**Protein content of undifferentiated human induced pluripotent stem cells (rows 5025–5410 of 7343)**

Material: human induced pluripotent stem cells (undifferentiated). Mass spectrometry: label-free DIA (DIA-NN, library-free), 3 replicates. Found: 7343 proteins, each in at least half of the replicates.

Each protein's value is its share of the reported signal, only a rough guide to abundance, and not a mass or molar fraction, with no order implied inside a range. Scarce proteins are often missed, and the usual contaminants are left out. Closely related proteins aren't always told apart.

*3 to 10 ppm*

  ABR
  ABRAXAS1
  ACAP2
  ACSL1
  ACTR5
  ADAM19
  ADARB1
  ADSS1
  AFF1
  AJUBA
  ALKBH2
  ALKBH4
  AP5M1
  AP5Z1
  ARFGAP3
  ARHGAP32
  ARHGAP5
  ARHGEF10
  ARV1
  AS3MT
  ATG13
  ATG5
  ATP13A2
  ATP2A3
  ATRN
  AUTS2
  B3GALT5
  B3GNT2
  B4GALT7
  BAG3
  BCHE
  BEND4
  BMPR1A
  BNC1/BNC2
  BORCS6
  BRI3BP
  C8orf33
  CACTIN
  CANT1
  CAPN6
  CAPN7
  CASP10
  CASP8
  CBR4
  CCDC22
  CCDC59
  CD320
  CDK15
  CENPI
  CEP44
  CFL2
  CGGBP1
  CHCHD2
  CHD6
  CHMP3
  CHMP6
  CLCN3
  CLCN6
  CNMD
  CNTNAP3B/CNTNAP3
  COLGALT2
  COP1
  COPS7A
  CORO1A
  CPT1A
  CPXM1
  CRIPTO
  CTNNAL1
  CTTNBP2
  CXXC1
  CYHR1
  CYP27A1
  CYTH1/CYTH2
  D2HGDH
  DAB2IP
  DCTN6
  DDX25
  DENND2B
  DGKZ
  DHRS1
  DHRS11
  DNAJC14
  DNAJC21
  DOLK
  DSN1
  DTX2
  DUSP12
  EDEM3
  EDRF1
  EEF2K
  EFCAB14
  EGLN1
  EHD2
  EHHADH
  EIF2AK3
  EOGT
  EPB41L1
  EPHB2
  EPS8L2
  ERGIC3
  ESCO1
  ESRP2
  EXO1
  FAM124A
  FAM171A2/FAM171A1
  FAM193A
  FAM3A
  FAM76A
  FANCA
  FANCL
  FBN3
  FEM1B
  FHIP2A
  FIG4
  FKBP1B
  FKRP
  FOXK1
  GAL3ST3
  GBA2
  GIMAP6
  GIPC2
  GIT2
  GLI2
  GNPTAB
  GOLGA3
  GOLIM4
  GON4L
  GPALPP1
  GPATCH1
  GPATCH8
  GPCPD1
  GPD1L
  GRK2
  GRTP1
  GTF2A2
  GTF2IRD1
  H1-1
  HAUS5
  HEPH
  HIKESHI
  HIP1R
  HIRIP3
  HJURP
  HOMER3
  HOMEZ
  HPCAL1
  HPS6
  HPSE
  HSD17B8
  HSPA12B
  IAH1
  ICE2
  IGFBPL1
  ITCH
  ITGA3
  ITGB2
  JAM2
  KBTBD4
  KCNK6
  KDELR3
  KIF13B
  KIF3B
  KIT
  KLHDC7A
  KMT2C
  KYAT1
  LMCD1
  LMO7
  LMTK2
  LNPK
  LPGAT1
  LRP6
  LRRC14
  LRRC8D
  LRRFIP2
  LSM7
  LZTS1
  MAOA
  MAP4K5
  MCRIP1
  MED12L/MED12
  MED13
  MED13L
  METTL26
  MINK1
  MKLN1
  MKRN2
  MLLT10
  MOB3B
  MREG
  MRM2
  MSL1
  MSRB2
  MTMR1
  MTRR
  MYCBP2
  MYD88
  MYO5C/MYO5A
  NADK
  NADSYN1
  NATD1
  NCOA2
  NDRG2
  NDUFC2
  NEDD1
  NEO1
  NFU1
  NID2
  NMT2
  NOCT
  NOL12
  NOTCH3
  NPEPL1
  NPTX1
  NQO1
  NRDE2
  NUDT15
  NUMBL
  ORC1
  ORMDL2/ORMDL1
  OSBPL2
  PANK2
  PARD6G/PARD6B
  PARP14
  PARP9
  PDE9A
  PDXP
  PEG10
  PEX11B
  PEX26
  PFKFB2
  PGAP6
  PGGHG
  PGGT1B
  PHACTR4
  PHRF1
  PHYH
  PIGQ
  PIK3C2B
  PLCL2
  PLEKHA6
  PLEKHO2
  PLXDC2
  PNMA8A
  POF1B
  POMGNT1
  PPFIA3/PPFIA1
  PPM1D
  PPM1F
  PPP1R21
  PPP1R9B
  PPTC7
  PRKD1/PRKD2
  PRPF18
  PRR3
  PTAR1
  PTPN14
  PTPN21
  PYGM
  RAB11FIP5
  RAB20
  RABGGTA
  RABL2A/RABL2B
  RAD23A/RAD23B
  RAD51B
  RAD54L2
  RALGAPA1
  RALGAPA2
  RAP1GAP2
  RAP1GDS1
  RAPH1
  RASA2
  RBSN
  REEP4
  RIGI
  RIOK3
  RMI1
  RNF25
  RNF34
  RP2
  RSPRY1
  RTTN
  RUFY3
  RUNDC1
  SAMD1
  SAMD8
  SAT2
  SDHD
  SEC11C
  SEC62
  SENP5
  SETMAR
  SHANK2
  SHANK3
  SLC11A2
  SLC20A1
  SLC23A2
  SLC25A21
  SLC35A1
  SLC35B3
  SLC43A3
  SLC4A2
  SLC4A8/SLC4A10/SLC4A7
  SLC6A8
  SLC9A1
  SLU7
  SNCA
  SNF8
  SOAT1
  SPATS2
  SPICE1
  SSBP3
  ST3GAL4
  STARD3NL
  STON2
  STX6
  SYNE1
  TAF11
  TAP2
  TAPBP
  TBC1D31
  TBC1D9
  TCIRG1
  TEAD4
  TES
  TLE3
  TMEM128
  TMEM222
  TMEM70
  TNRC6B
  TOM1L1
  TOP3B
  TOR3A
  TP53I11
  TPRG1L
  TPST1
  TRAPPC13
  TRAPPC2/TRAPPC2B
  TRIM39
  TRPC4AP
  TSC1
  TSTD1
  TTC13
  TXLNG
  TXNDC16
  UBE2J1
  UBR1
  UBXN6
  UFC1
  UGCG
  UNC13B
  UQCC5
  USP25
  VANGL1
  VASH2
  WASF2
  WASHC3
  WDFY3
  WDR37
  WNK1
  WWC3
  XIAP
  ZC3H18
  ZDHHC20
  ZDHHC3
  ZFAND1
  ZFP36L2
  ZFTA
  ZG16B
  ZHX2
  ZNF143
  ZNF148
  ZNF189
  ZNF384
  ZNF444
  ZNF496
  ZNF623
  ZNF629
  ZNF668
  ZNF689
  ZNF8
  ZNF845
  ZNG1B/ZNG1A
  ZRANB2
  ZYG11B
  ZZEF1